Title: Cavia porcellus Uncharacterized protein (RAB5C)

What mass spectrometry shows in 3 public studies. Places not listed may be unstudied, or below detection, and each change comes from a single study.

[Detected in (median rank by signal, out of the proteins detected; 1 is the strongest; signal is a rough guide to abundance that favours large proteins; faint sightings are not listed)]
* choroid — no. 1200 of 6700 (1 study)
* cochlea — no. 660 of 1300 (1 study)
* retina — no. 2300 of 6600 (1 study)
* sclera — no. 2700 of 6100 (1 study)

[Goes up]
* aortic constriction plus isoproterenol heart failure vs sham control, in left ventricle free wall of guinea pig hearts: 1.3x (n=4)